## cirbp – Cold-inducible RNA-binding protein, Xenopus tropicalis [A0A6I8R4E9]

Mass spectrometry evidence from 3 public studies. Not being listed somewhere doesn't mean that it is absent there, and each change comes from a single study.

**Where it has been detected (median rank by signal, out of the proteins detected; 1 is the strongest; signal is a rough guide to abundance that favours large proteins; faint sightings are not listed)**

- stratum corneum  rank 14 of 290 (1 study)
- toe tip  rank 84 of 2300 (1 study)
- back skin  rank 120 of 2100 (1 study)
- toe tip with claw  rank 170 of 2100 (1 study)
- embryo  rank 430 of 1900 (1 study)